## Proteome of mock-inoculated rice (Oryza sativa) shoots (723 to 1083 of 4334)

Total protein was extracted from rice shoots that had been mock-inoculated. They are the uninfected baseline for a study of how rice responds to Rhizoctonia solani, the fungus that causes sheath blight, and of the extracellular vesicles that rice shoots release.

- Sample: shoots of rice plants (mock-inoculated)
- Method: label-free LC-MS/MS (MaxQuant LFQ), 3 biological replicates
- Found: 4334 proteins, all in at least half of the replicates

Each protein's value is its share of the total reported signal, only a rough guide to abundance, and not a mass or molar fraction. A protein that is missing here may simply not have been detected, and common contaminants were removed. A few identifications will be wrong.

| Symbol | Accession | Protein name | Abundance (ppm) |
| --- | --- | --- | --- |
| LOC_Os10g28120 | Q7XEL9 | Chitinase 1, putative, expressed | 240 |
| Os05g0157200 | Q75M01 | Os05g0157200 protein | 240 |
| OsPBG1 | Q9LST4 | Proteasome subunit beta | 240 |
| Os02g0137400 | A0A0P0VEN2 | Os02g0137400 protein | 240 |
| APX7 | Q7XJ02 | Probable L-ascorbate peroxidase 7, chloroplastic | 240 |
| P0618H09.1 | Q6YSX0 | Os07g0674200 protein | 240 |
| OJ1120_B07.121 | Q6Z050 | Polyadenylate-binding protein | 240 |
| Os06g0214800 | Q69Y18 | Os06g0214800 protein | 240 |
| Os02g0109800 | Q6Z901 | Os02g0109800 protein | 240 |
| AGPS2 | P15280 | Glucose-1-phosphate adenylyltransferase small subunit 2, chloroplastic/amyloplastic/cytosolic | 240 |
| Os03g0315800 | Q0DSD6 | Small ribosomal subunit protein bS1c | 240 |
| Os02g0761900 | Q6Z6H0 | 4-hydroxy-4-methyl-2-oxoglutarate aldolase | 240 |
| LOC_Os03g63430 | Q851Y6 | Os03g0851300 protein | 240 |
| Os03g0399800 | Q0DRB3 | Os03g0399800 protein | 240 |
| CATC | Q10S82 | Catalase isozyme C | 240 |
| LOC_Os03g61600 | Q850Z8 | phosphoribosylformylglycinamidine cyclo-ligase | 240 |
| Os01g0587000 | Q8RU33 | Probable V-type proton ATPase subunit d | 240 |
| Os04g0270100 | Q0JEI2 | Os04g0270100 protein | 240 |
| LOC_Os11g03730 | Q2RAZ7 | non-reducing end alpha-L-arabinofuranosidase | 240 |
| Os01g0283100 | Q5N7E8 | Os01g0283100 protein | 240 |
| Os06g0221200 | Q67VZ1 | Annexin | 240 |
| Os06g0300800 | Q5ZA31 | Os06g0300800 protein | 230 |
| HIRL1 | Q6L4S3 | Hypersensitive-induced response protein-like protein 1 | 230 |
| Os06g0548000 | Q0DBN4 | Aspartate aminotransferase | 230 |
| Os02g0125100 | Q6Z702 | Os02g0125100 protein | 230 |
| AGPL3 | Q688T8 | Glucose-1-phosphate adenylyltransferase large subunit 3, chloroplastic/amyloplastic | 230 |
| LOC_Os03g22740 | Q10LH4 | Nucleolar protein 58 | 230 |
| Os06g0646500 | Q67W57 | Os06g0646500 protein | 230 |
| Os03g0135200 | Q0DVD9 | glutathione transferase | 230 |
| SUS7 | Q7XNX6 | Sucrose synthase 7 | 230 |
| PDIL2-3 | Q67UF5 | Protein disulfide isomerase-like 2-3 | 230 |
| Os04g0456700 | Q7XRE7 | Os04g0456700 protein | 230 |
| Os01g0615200 | Q9FTH0 | Os01g0615200 protein | 230 |
| Os01g0607900 | Q5ZBN0 | Os01g0607900 protein | 230 |
| Os06g0538900 | A0A0P0WXJ2 | Os06g0538900 protein | 230 |
| psbE | P0C370 | Cytochrome b559 subunit alpha | 230 |
| Os02g0105500 | Q6ETD9 | Os02g0105500 protein | 230 |
| Os01g0969100 | Q8S9Z2 | UDP-D-apiose/UDP-D-xylose synthase | 230 |
| KMK0024M20.9 | Q5VMA5 | Os06g0156600 protein | 230 |
| APY3 | Q2QYE1 | Probable apyrase 3 | 230 |
| Os01g0916600 | Q7F2X8 | Os01g0916600 protein | 230 |
| SODCC2 | P28757 | Superoxide dismutase [Cu-Zn] 2 | 230 |
| Os08g0465800 | Q6YSB2 | Glutamate decarboxylase | 220 |
| Os08g0347500 | A0A0P0XF80 | Os08g0347500 protein | 220 |
| OsPBB1 | Q9LST8 | Proteasome subunit beta | 220 |
| RAP | P42211 | Aspartic proteinase | 220 |
| Os06g0604200 | Q69X22 | Phospholipase D | 220 |
| SKP1 | Q6PL11 | SKP1-like protein 1 | 220 |
| LKHA4 | Q84TA3 | Leucine aminopeptidase | 220 |
| LOC_Os03g19890 | Q10MD5 | ETC complex I subunit conserved region family protein, expressed | 220 |
| Os01g0939700 | Q5JLP6 | S-formylglutathione hydrolase | 220 |
| Os02g0817700 | Q84P96 | acetyl-CoA C-acyltransferase | 220 |
| Os02g0712000 | A0A0P0VNU6 | Os02g0712000 protein | 220 |
| Os09g0501200 | B7E905 | Os09g0501200 protein | 220 |
| ARP4 | Q6ZJW9 | Actin-related protein 4 | 220 |
| Os07g0447800 | Q7XHZ2 | phosphoglucomutase (alpha-D-glucose-1,6-bisphosphate-dependent) | 220 |
| Os05g0209600 | Q75IK4 | Os05g0209600 protein | 220 |
| Os04g0614650 | A0A0P0WEZ7 | Os04g0614650 protein | 220 |
| LOC_Os12g36194 | Q0IMS5 | Nucleoside diphosphate kinase | 220 |
| Os02g0589400 | Q6YY41 | Glycosyltransferase | 220 |
| Os05g0353400 | Q9ZWR5 | Importin-beta1 | 220 |
| Os08g0116500 | Q69UI8 | Os08g0116500 protein | 220 |
| LOC_Os12g37650 | Q2QNJ0 | Expressed protein | 220 |
| LOC_Os12g08170 | Q2QWU7 | Dihydrolipoamide acetyltransferase component of pyruvate dehydrogenase complex | 220 |
| Os07g0171100 | Q69LC0 | Os07g0171100 protein | 220 |
| LOC_Os03g61710 | Q7Y152 | Galactokinase, putative, expressed | 220 |
| Os01g0871300 | Q5N9Z8 | Bifunctional aspartate aminotransferase and glutamate/aspartate-prephenate aminotransferase | 220 |
| AGO4A | Q9SDG8 | Protein argonaute 4A | 210 |
| Os05g0401100 | Q6ATY4 | UPF0603 protein Os05g0401100, chloroplastic | 210 |
| SPDSYN1 | Q9SMB1 | Spermidine synthase 1 | 210 |
| Os04g0473400 | Q7XR19 | 60S ribosomal protein L6 | 210 |
| Os02g0139300 | Q6YXZ6 | glucan endo-1,3-beta-D-glucosidase | 210 |
| Os08g0559600 | Q6YZH8 | dihydroxy-acid dehydratase | 210 |
| Os02g0822300 | A0A0P0VRQ0 | Os02g0822300 protein | 210 |
| LOC_Os12g10784 | Q0IPE5 | 3-deoxy-8-phosphooctulonate synthase | 210 |
| RPS20 | P35686 | Small ribosomal subunit protein uS10 | 210 |
| Os05g0244500 | Q5W708 | Os05g0244500 protein | 210 |
| Os08g0308100 | Q6YS69 | Eukaryotic translation initiation factor 3 subunit I | 210 |
| LOC_Os10g22380 | Q8S5M6 | glutamate--tRNA ligase | 210 |
| VLN5 | Q0J716 | Villin-5 | 210 |
| Os05g0176000 | B7FA85 | Os05g0176000 protein | 210 |
| RHD3 | Q0JLS6 | Protein ROOT HAIR DEFECTIVE 3 | 210 |
| prx41 | Q5U1Q2 | Peroxidase | 210 |
| LOC_Os11g13750 | Q53Q17 | Expressed protein | 210 |
| P5CS1 | O04226 | Delta-1-pyrroline-5-carboxylate synthase 1 | 210 |
| LOC_Os12g38120 | Q2QNE1 | Os12g0568900 protein | 210 |
| Os12g0183300 | Q2QWT4 | 3'(2'),5'-bisphosphate nucleotidase | 210 |
| Os02g0562700 | Q84VC8 | Gamma hydroxybutyrate dehydrogenase-like protein | 210 |
| a2 | Q8L6I2 | Plasma membrane ATPase | 210 |
| Os07g0410100 | Q7XAL3 | Acetyltransferase component of pyruvate dehydrogenase complex | 210 |
| Os06g0608300 | Q69V60 | SNU114 homolog | 210 |
| Os04g0409200 | A0A0P0W9U3 | Os04g0409200 protein | 210 |
| OEP24 | Q75IQ4 | Outer envelope pore protein 24, chloroplastic | 210 |
| Os01g0668100 | Q5QLS1 | Os01g0668100 protein | 210 |
| SPP2 | Q6YXW6 | Sucrose-phosphatase 2 | 210 |
| Os12g0489100 | Q0INA3 | Ubiquitin carboxyl-terminal hydrolase | 210 |
| LOC_Os12g41220 | Q2QMG7 | Os12g0605400 protein | 210 |
| PBC1 | Q9LST7 | Proteasome subunit beta type-3 | 200 |
| ACT3 | Q10AZ4 | Actin-3 | 200 |
| Os04g0490800 | Q7X7H3 | phosphoglycolate phosphatase | 200 |
| LOC_Os03g21560 | Q10LV7 | Os03g0333400 protein | 200 |
| CBP3 | P37891 | Serine carboxypeptidase 3 | 200 |
| Os02g0525900 | Q6H798 | Acetyl-coenzyme A synthetase | 200 |
| LOC_Os11g08300 | Q53NG8 | Aldehyde dehydrogenase | 200 |
| Os09g0440300 | Q69P84 | aldehyde dehydrogenase (NAD(+)) | 200 |
| Os03g0804200 | Q75HK2 | Os03g0804200 protein | 200 |
| Os07g0539400 | A0A0P0X7J0 | Os07g0539400 protein | 200 |
| MDAR5 | Q84PW3 | Monodehydroascorbate reductase 5, chlorplastic | 200 |
| LOC_Os10g35810 | Q8LNF2 | Os10g0502000 protein | 200 |
| LOC_Os10g21670 | Q9AUN8 | Dehydration stress-induced protein | 200 |
| Os01g0375200 | A0A0P0V2K1 | shikimate dehydrogenase (NADP(+)) | 200 |
| SSI2 | Q8S059 | Stearoyl-[acyl-carrier-protein] 9-desaturase 2, chloroplastic | 200 |
| AGO4B | Q0JF58 | Protein argonaute 4B | 200 |
| Os08g0379400 | Q7EYM8 | Os08g0379400 protein | 200 |
| Os01g0118000 | Q94JJ0 | Fructose-bisphosphate aldolase | 200 |
| Os08g0224700 | Q6Z921 | 26S proteasome non-ATPase regulatory subunit 1 homolog | 200 |
| Os07g0636000 | Q8H5T5 | Os07g0636000 protein | 200 |
| HXK5 | Q5W676 | Hexokinase-5 | 200 |
| DCD1 | Q6ZHE5 | D-cysteine desulfhydrase 1, mitochondrial | 200 |
| Os03g0827700 | Q0DM51 | DEAD-box ATP-dependent RNA helicase 3, chloroplastic | 200 |
| OsIDHa | Q9SDG5 | NAD-dependent isocitrate dehydrogenase a | 200 |
| Os01g0952600 | A0A0P0VD92 | beta-galactosidase | 200 |
| Os08g0321000 | Q8H3S1 | Os08g0321000 protein | 200 |
| Os05g0104800 | Q75M19 | Eukaryotic translation initiation factor 3 subunit F | 190 |
| OSJNBa0031O09.02 | Q8LLP6 | OSJNBa0031O09.02 | 190 |
| Os02g0710900 | Q6ZFX8 | Os02g0710900 protein | 190 |
| Os05g0135800 | Q75L45 | non-specific serine/threonine protein kinase | 190 |
| Os03g0859600 | A0A0P0W6L8 | Os03g0859600 protein | 190 |
| Os05g0415700 | Q5WMR0 | Beta-hexosaminidase | 190 |
| Os08g0139200 | Q6ZKI0 | NAD(P)H dehydrogenase (quinone) | 190 |
| 4CL3 | Q6ETN3 | 4-coumarate--CoA ligase 3 | 190 |
| Os04g0662800 | Q0J9B4 | Os04g0662800 protein | 190 |
| LOC_Os03g13800 | Q10PA5 | NHP2-like protein 1, putative, expressed | 190 |
| Os06g0730600 | Q5Z417 | Prolyl endopeptidase | 190 |
| CHLH | Q10M50 | Magnesium-chelatase subunit ChlH, chloroplastic | 190 |
| LOC_Os03g60400 | Q8L4F2 | 40S ribosomal protein S23, putative, expressed | 190 |
| ILL1 | Q8S9S4 | IAA-amino acid hydrolase ILR1-like 1 | 190 |
| Os04g0376500 | Q7XMI6 | Eukaryotic translation initiation factor 3 subunit H | 190 |
| Os08g0103500 | Q69U53 | Os08g0103500 protein | 190 |
| Os02g0576700 | Q69JW2 | NAP1-related protein 2 | 190 |
| Os04g0688100 | Q7XSV2 | Peroxidase | 190 |
| Os01g0685800 | Q0JKB4 | ATP synthase subunit beta | 190 |
| Os02g0508000 | Q6K2G7 | Os02g0508000 protein | 190 |
| Os06g0232200 | B9FSC3 | fructokinase | 190 |
| Os03g0131900 | Q8LSQ2 | Probable signal recognition particle 43 kDa protein, chloroplastic | 190 |
| LOC_Os03g17580 | Q10N30 | Large ribosomal subunit protein uL10c | 190 |
| Os02g0220600 | Q9ZRI7 | Elongation factor 1-gamma 1 | 190 |
| AGPL1 | Q6AVT2 | Glucose-1-phosphate adenylyltransferase large subunit 1, chloroplastic/amyloplastic | 190 |
| LOC_Os03g01910 | Q84VF8 | Nascent polypeptide-associated complex subunit beta | 190 |
| Os07g0679300 | Q7XIV4 | Alpha-galactosidase | 190 |
| Os05g0163300 | Q0DKH4 | Os05g0163300 protein | 190 |
| Os04g0127300 | Q0JF91 | Os04g0127300 protein | 190 |
| Os02g0637000 | Q6H5X0 | Putative ripening-related protein 2 | 190 |
| EIF4A3A/EIF4A3B | Q5VNM3 | Eukaryotic initiation factor 4A-III homolog A | 180 |
| Os01g0946500 | Q0JG30 | Os01g0946500 protein | 180 |
| Os06g0602600 | Q69XJ9 | Os06g0602600 protein | 180 |
| Os07g0162500 | Q8GSE8 | Os07g0162500 protein | 180 |
| Os04g0538100 | Q0JBE3 | Os04g0538100 protein | 180 |
| AOC | Q75KD7 | Allene oxide cyclase, chloroplastic | 180 |
| LOC_Os12g12580 | Q2QVJ6 | NADP-dependent oxidoreductase P2, putative, expressed | 180 |
| LOC_Os03g18454 | Q10MT8 | Gamma interferon inducible lysosomal thiol reductase family protein, expressed | 180 |
| Os05g0151400 | Q65XQ8 | Os05g0151400 protein | 180 |
| Os05g0227700 | Q0DJU1 | Eukaryotic translation initiation factor 3 subunit L | 180 |
| Os04g0105700 | Q84VC9 | Os04g0105700 protein | 180 |
| LOC_Os12g35570 | Q2QP62 | Tryptophan--tRNA ligase, cytoplasmic | 180 |
| Os08g0359500 | Q6YYB0 | Uncharacterized protein Os08g0359500 | 180 |
| Os02g0448400 | Q6ETC4 | Os02g0448400 protein | 180 |
| Os04g0483500 | Q7XQF8 | Os04g0483500 protein | 180 |
| Os05g0125500 | Q75IM9 | Isovaleryl-CoA dehydrogenase, mitochondrial | 180 |
| Os05g0445500 | A0A0P0WMY2 | Os05g0445500 protein | 180 |
| Os01g0723200 | Q8W0C2 | 40S ribosomal protein S24 | 180 |
| Os02g0198600 | Q6H734 | Os02g0198600 protein | 180 |
| Os02g0209000 | Q6H8D6 | Putative coatomer subunit beta'-3 | 180 |
| Os07g0124500 | Q84LG6 | Eukaryotic translation initiation factor 3 subunit C | 180 |
| LOC_Os03g04260 | Q8H8E0 | glutathione transferase | 180 |
| Os11g0539800 | Q0ISB6 | Xaa-Pro aminopeptidase | 180 |
| PRXIIF | Q9SDD6 | Peroxiredoxin-2F, mitochondrial | 180 |
| PAP2 | Q6K439 | Probable plastid-lipid-associated protein 2, chloroplastic | 180 |
| LOC_Os03g56280 | Q7XZW5 | Malate dehydrogenase | 180 |
| BGLU30 | Q0J0N4 | Beta-glucosidase 30 | 180 |
| GLO5 | Q6YT73 | Glycolate oxidase 5 | 180 |
| Os04g0643100 | Q7XJX6 | Os04g0643100 protein | 170 |
| LOC_Os03g13540 | Q10PD0 | Purple acid phosphatase | 170 |
| OsRPN12 | Q8W423 | 26S proteasome regulatory particle non-ATPase subunit12 | 170 |
| LOC_Os12g28270 | Q2QRA2 | Amidohydrolase family protein, expressed | 170 |
| Os01g0550100 | Q5JK78 | Ubiquitin carboxyl-terminal hydrolase | 170 |
| Os01g0228600 | Q8W0A4 | Os01g0228600 protein | 170 |
| Os02g0146600 | Q6Z2Z4 | Eukaryotic initiation factor 4A-3 | 170 |
| LOC_Os11g24610 | Q8GVY2 | 60S ribosomal protein L38, putative, expressed | 170 |
| LOC_Os03g02960 | Q8LMR3 | Nascent polypeptide-associated complex alpha subunit, putative, expressed | 170 |
| Os06g0531900 | Q5Z739 | Os06g0531900 protein | 170 |
| Os04g0156200 | A0A0N7KIK0 | Os04g0156200 protein | 170 |
| LOC_Os03g49580 | Q75I90 | Eukaryotic peptide chain release factor subunit 1-2, putative, expressed | 170 |
| Os09g0442300 | P25778 | Oryzain gamma chain | 170 |
| Os04g0611200 | A0A0P0WER7 | Os04g0611200 protein | 170 |
| Os08g0559200 | Q6YZI2 | 40S ribosomal protein S25 | 170 |
| Os08g0447000 | Q6ZAA5 | D-3-phosphoglycerate dehydrogenase | 170 |
| Os01g0883900 | Q0JH49 | Os01g0883900 protein | 170 |
| LOC_Os03g14990 | Q10NY1 | Chorismate synthase | 170 |
| P0044F08.16 | Q9AWU6 | Os01g0125800 protein | 170 |
| Os02g0725100 | B7EW17 | Os02g0725100 protein | 170 |
| LOC_Os03g61990 | Q75LJ7 | Os03g0836200 protein | 170 |
| LOC_Os11g05050 | Q2RAK8 | Os11g0147800 protein | 170 |
| OsASL1 | Q10MK5 | Argininosuccinate lyase | 170 |
| Os01g0144100 | Q9ARP1 | Os01g0144100 protein | 170 |
| Os07g0617800 | Q0D4M5 | alanine transaminase | 170 |
| Os03g0617900 | Q6AV34 | Probable N-acetyl-gamma-glutamyl-phosphate reductase, chloroplastic | 170 |
| Os04g0605900 | Q0JAC6 | Os04g0605900 protein | 170 |
| RIC2 | P40393 | Ras-related protein RIC2 | 170 |
| ALDH5F1 | B9F3B6 | Succinate-semialdehyde dehydrogenase, mitochondrial | 170 |
| URA6 | Q7XI40 | UMP-CMP kinase 3 | 170 |
| Os02g0232400 | Q6EUF8 | Citrate synthase | 170 |
| Os07g0575100 | Q6ZL37 | Os07g0575100 protein | 170 |
| Os07g0637400 | Q8H5R6 | Os07g0637400 protein | 170 |
| PDX11/PDX12 | Q69LA6 | Probable pyridoxal 5'-phosphate synthase subunit PDX1.1 | 170 |
| Os04g0679100 | Q7XKE9 | Clathrin light chain 1 | 170 |
| LOC_Os03g20300 | Q10M94 | Glucose-6-phosphate 1-dehydrogenase | 170 |
| SBE1 | Q01401 | 1,4-alpha-glucan-branching enzyme, chloroplastic/amyloplastic | 170 |
| Os02g0169900 | Q6H6B9 | Inositol-1-monophosphatase | 170 |
| Os06g0663800 | Q653Z1 | peptidylprolyl isomerase | 170 |
| Os02g0832800 | Q6K959 | Alpha-1,3-mannosyl-glycoprotein 2-beta-N-acetylglucosaminyltransferase | 170 |
| Os01g0253300 | Q71VM4 | Importin subunit alpha-1a | 170 |
| Os01g0124650 | B7E9D7 | Os01g0124650 protein | 170 |
| RBP-L | Q0J9Y2 | RNA-binding protein L | 170 |
| Os05g0382900 | A0A0P0WLR9 | Annexin | 170 |
| PPOX1 | Q9AR38 | Protoporphyrinogen oxidase, chloroplastic | 170 |
| Os08g0475400 | Q6ZDG3 | Os08g0475400 protein | 170 |
| BGLU27 | Q84YK7 | Beta-glucosidase 27 | 160 |
| Cht5 | Q7Y1Z0 | Chitinase 5 | 160 |
| Os07g0107300 | Q8H3X4 | Dirigent protein | 160 |
| CLPC2 | Q2QVG9 | Chaperone protein ClpC2, chloroplastic | 160 |
| Os07g0549700 | Q84ZC0 | Probable V-type proton ATPase subunit H | 160 |
| CPR1 | Q7X7K8 | NADPH--cytochrome P450 reductase 1 | 160 |
| LOC_Os03g46770 | Q6ASX7 | Glycin-rich RNA-binding protein | 160 |
| Os06g0218600 | Q69QA7 | Os06g0218600 protein | 160 |
| Os07g0695800 | Q6Z3X5 | 2-oxoglutarate dehydrogenase, mitochondrial | 160 |
| Os11g0484000 | Q2R483 | Probable bifunctional methylthioribulose-1-phosphate dehydratase/enolase-phosphatase E1 | 160 |
| LOC_Os10g36760 | Q7XCY0 | Os10g0511400 protein | 160 |
| Os04g0412200 | Q7XVG7 | Ferredoxin | 160 |
| Os01g0655800 | Q0JKR1 | Long-chain-fatty-acid--CoA ligase | 160 |
| PRXIIE-2 | Q7F8S5 | Peroxiredoxin-2E-2, chloroplastic | 160 |
| Os09g0407950 | A0A0P0XMB6 | Os09g0407950 protein | 160 |
| OSJNBb0004A17.4 | Q7XPI5 | OSJNBb0004A17.4 protein | 160 |
| MSRA4 | Q336R9 | Peptide methionine sulfoxide reductase A4, chloroplastic | 160 |
| Os01g0260700 | A0A0P0V197 | Os01g0260700 protein | 160 |
| Os06g0498400 | Q0DC10 | alpha-glucan, water dikinase | 160 |
| Os06g0308300 | Q5Z4M1 | Os06g0308300 protein | 160 |
| Os02g0664000 | Q6ESJ0 | Glutathione peroxidase | 160 |
| RACK1B | Q6L4F8 | Small ribosomal subunit protein RACK1y | 160 |
| GDH2 | Q33E23 | Glutamate dehydrogenase 2, mitochondrial | 160 |
| Os11g0275500 | Q53Q89 | Os11g0275500 protein | 160 |
| Os01g0653800 | Q5VPC8 | Os01g0653800 protein | 160 |
| Os01g0102700 | Q0JRG3 | Os01g0102700 protein | 160 |
| FAAH | Q0JFH7 | Fatty acid amide hydrolase | 160 |
| Os10g0415600 | Q0IXP9 | Acylamino-acid-releasing enzyme 1 | 160 |
| Os06g0632200 | Q67VM2 | tryptophan synthase | 160 |
| LOC_Os03g56800 | Q10CU7 | Inosine-5'-monophosphate dehydrogenase | 160 |
| Os06g0676700 | Q653V4 | alpha-glucosidase | 160 |
| LOC_Os03g08360 | Q10QW1 | 3-ketoacyl-CoA synthase | 160 |
| LOC_Os03g57340 | Q6F3B0 | DnaJ protein, putative, expressed | 160 |
| Os04g0129500 | Q0JF82 | Os04g0129500 protein | 160 |
| Os01g0106400 | Q9FTN5 | Os01g0106400 protein | 160 |
| Os06g0179000 | Q5SNA6 | Os06g0179000 protein | 160 |
| CPA | Q93XI4 | N-carbamoylputrescine amidase | 160 |
| Os04g0518100 | Q7X720 | Phenylalanine ammonia-lyase | 160 |
| LOC_Os12g05430 | Q2QXN5 | 60S ribosomal protein L26-1, putative, expressed | 160 |
| Os03g0216600 | B9F676 | Probable glucan 1,3-alpha-glucosidase | 150 |
| VDAC3 | Q7F4F8 | Mitochondrial outer membrane protein porin 3 | 150 |
| NANMT1 | Q6K9X3 | Nicotinate N-methyltransferase 1 | 150 |
| Os01g0953600 | Q941Z0 | Probable NADPH:quinone oxidoreductase 1 | 150 |
| Os02g0634700 | Q6H7I7 | Carboxypeptidase | 150 |
| ALS1 | Q6K2E8 | Acetolactate synthase 1, chloroplastic | 150 |
| LOC_Os10g18340 | Q7G649 | Expressed protein | 150 |
| CINV1 | Q69T31 | Cytosolic invertase 1 | 150 |
| Os04g0447600 | Q7XV16 | Os04g0447600 protein | 150 |
| LOC_Os03g17000 | Q10N92 | UDP-glucose 4,6-dehydratase | 150 |
| THF1 | Q84PB7 | Protein THYLAKOID FORMATION1, chloroplastic | 150 |
| LOC_Os11g45990 | Q2QZH3 | Os11g0687100 protein | 150 |
| DAHPS2 | Q75W16 | Phospho-2-dehydro-3-deoxyheptonate aldolase 2, chloroplastic | 150 |
| Os08g0541400 | Q6ZIT9 | peptidylprolyl isomerase | 150 |
| Os01g0673600 | Q8W0I1 | Os01g0673600 protein | 150 |
| Os03g0255100 | Q10NX8 | Beta-galactosidase 6 | 150 |
| Os04g0573300 | A0A0P0WDQ9 | Os04g0573300 protein | 150 |
| Os01g0913000 | Q8S091 | Thioredoxin F, chloroplastic | 150 |
| Os01g0185200 | Q5VRX8 | glutamine--tRNA ligase | 150 |
| coxVb | P92683 | Cytochrome c oxidase subunit Vb | 150 |
| GEP | Q10MJ1 | Probable glutamyl endopeptidase, chloroplastic | 150 |
| petB | P12123 | Cytochrome b6 | 150 |
| CLPB2 | Q75GT3 | Chaperone protein ClpB2, chloroplastic | 150 |
| Os03g0227000 | Q8H852 | Coatomer subunit gamma-1 | 150 |
| Os06g0549300 | A0A0P0WXN6 | Os06g0549300 protein | 150 |
| Os05g0501300 | Q60EJ3 | NAD(P)H dehydrogenase (quinone) | 150 |
| Os05g0494000 | Q0DH37 | Os05g0494000 protein | 150 |
| Os05g0558900 | Q6AT40 | phenylalanine--tRNA ligase | 150 |
| ACT7 | P0C540 | Actin-7 | 150 |
| GME-2 | Q2R1V8 | GDP-mannose 3,5-epimerase 2 | 150 |
| VTE1 | Q6K7V6 | Probable tocopherol cyclase, chloroplastic | 150 |
| Os01g0660300 | Q0JKP1 | Pyruvate kinase | 150 |
| Os08g0470200 | A0A0P0XHC5 | Os08g0470200 protein | 150 |
| CKI1 | Q6K9N1 | Casein kinase 1 | 150 |
| RPN7 | Q8W425 | 26S proteasome non-ATPase regulatory subunit 6 | 150 |
| LOC_Os10g31810 | Q7XDQ5 | Expressed protein | 150 |
| Os06g0705100 | Q5Z8V3 | Os06g0705100 protein | 140 |
| Os07g0148900 | Q84PB5 | Photosystem I reaction center subunit psaK, chloroplastic | 140 |
| Os05g0410200 | Q6J657 | Cell death associated protein | 140 |
| Os08g0156800 | Q6ZD96 | Os08g0156800 protein | 140 |
| Os05g0317200 | Q5W6W7 | 4-coumarate--CoA ligase | 140 |
| Os04g0620700 | Q7XTT4 | Nucleolin 2 | 140 |
| MDAR4 | Q6ZJ08 | Monodehydroascorbate reductase 4, cytosolic | 140 |
| Os05g0517500 | Q75II5 | folate gamma-glutamyl hydrolase | 140 |
| Os05g0204900 | Q5W6J3 | Serine/threonine-protein phosphatase 5 | 140 |
| PSAH | Q0DG05 | Photosystem I reaction center subunit VI, chloroplastic | 140 |
| LOC_Os12g12470 | Q2QVK7 | NADP-dependent oxidoreductase P1, putative, expressed | 140 |
| Os08g0431300 | Q6ZKB1 | Dihydrolipoamide acetyltransferase component of pyruvate dehydrogenase complex | 140 |
| Os02g0307000 | Q6K2Y3 | Os02g0307000 protein | 140 |
| TUBB6 | Q76FS3 | Tubulin beta-6 chain | 140 |
| Os05g0592600 | Q0DFG2 | Eukaryotic translation initiation factor 5B | 140 |
| Os06g0133900 | A0A0N7KLH2 | 3-phosphoshikimate 1-carboxyvinyltransferase | 140 |
| Os07g0586200 | Q7XHN4 | Os07g0586200 protein | 140 |
| Os05g0132100 | A0A0P0WHI7 | 4-coumarate--CoA ligase | 140 |
| Os02g0788400 | Q6K4P1 | Eukaryotic translation initiation factor 3 subunit G | 140 |
| PDIL1-4 | Q67IX6 | Protein disulfide isomerase-like 1-4 | 140 |
| Os05g0272800 | Q6ATF9 | Os05g0272800 protein | 140 |
| Os01g0338000 | Q93W16 | Os01g0338000 protein | 140 |
| COA1 | Q9XJ19 | tricin synthase | 140 |
| Os09g0453800 | A0A0P0XMX9 | Os09g0453800 protein | 140 |
| Os02g0822600 | Q6KA00 | Large ribosomal subunit protein bL9c | 140 |
| LOC_Os12g43450 | Q2QLS7 | Os12g0630200 protein | 140 |
| orfB | Q8HCQ9 | H(+)-transporting two-sector ATPase | 140 |
| Os03g0158200 | Q10RI7 | DEAD-box ATP-dependent RNA helicase 38 | 140 |
| CARA | Q6YV23 | Carbamoyl phosphate synthase small chain, chloroplastic | 140 |
| SDH2-1 | Q9S827 | Succinate dehydrogenase [ubiquinone] iron-sulfur subunit 1, mitochondrial | 140 |
| PP2A2 | Q10BT5 | Serine/threonine-protein phosphatase PP2A-2 catalytic subunit | 140 |
| Os01g0708100 | Q8LR54 | Glycylpeptide N-tetradecanoyltransferase | 140 |
| Os05g0508300 | Q6L4X7 | Os05g0508300 protein | 140 |
| Os07g0640200 | Q8GRU7 | Xylulose kinase | 140 |
| LOC_Os12g39860 | Q2QMV8 | adenine phosphoribosyltransferase | 140 |
| Os04g0661900 | A0A0N7KJV4 | Os04g0661900 protein | 140 |
| OSL2 | Q7XN11 | Gamma-aminobutyrate transaminase 1, mitochondrial | 140 |
| DXR | Q8W250 | 1-deoxy-D-xylulose 5-phosphate reductoisomerase, chloroplastic | 140 |
| PMM | Q7XPW5 | Phosphomannomutase | 140 |
| LOC_Os12g35620 | Q2QP55 | Expressed protein | 140 |
| RBOHB | Q5ZAJ0 | Respiratory burst oxidase homolog protein B | 140 |
| LOC_Os03g51080 | Q6ASV4 | Glutamate decarboxylase | 140 |
| U2AF65B | Q2QZL4 | Splicing factor U2af large subunit B | 140 |
| Os06g0278000 | A0A0P0WVJ8 | Os06g0278000 protein | 140 |
| Os01g0821800 | Q8RUP8 | Os01g0821800 protein | 140 |
| LOC_Os11g02450 | Q2RBC6 | Elongation factor P, putative, expressed | 140 |
| Os04g0652700 | B9FCW0 | Aspergillus nuclease S1 | 140 |
| Os06g0308000 | Q5Z4M6 | peptidylprolyl isomerase | 140 |
| Os02g0612000 | A0A0P0VLJ4 | GrpE protein homolog | 140 |
| Os07g0691200 | A0A0P0XAE2 | Os07g0691200 protein | 140 |
| Os04g0629500 | Q0J9V5 | Thioredoxin-like protein CXXS1 | 130 |
| CYN | Q9FWK4 | Cyanate hydratase | 130 |
| Os02g0221500 | Q6YVH3 | Os02g0221500 protein | 130 |
| clpP | P0C314 | ATP-dependent Clp protease proteolytic subunit | 130 |
| Os04g0321700 | Q7X7Y5 | Os04g0321700 protein | 130 |
| Os08g0326600 | Q8H4X9 | GMP synthase [glutamine-hydrolyzing] | 130 |
| Os08g0375400 | Q6ZDJ2 | Dirigent protein | 130 |
| TPR2 | Q0J7U6 | Protein TOPLESS-RELATED PROTEIN 2 | 130 |
| LOC_Os03g11570 | Q10Q05 | Os03g0214600 protein | 130 |